Title: NCU01515 (DNA-directed RNA polymerase II polypeptide) in Neurospora crassa

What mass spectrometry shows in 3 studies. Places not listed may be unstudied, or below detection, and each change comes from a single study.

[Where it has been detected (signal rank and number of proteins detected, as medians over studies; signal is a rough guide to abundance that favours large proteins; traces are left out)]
• conidia — rank 1500 of 3600 (1 study)
• cultured cells — rank 1500 of 3200 (2 studies, 1300 to 1600)
• mycelium — rank 1900 of 3600 (1 study)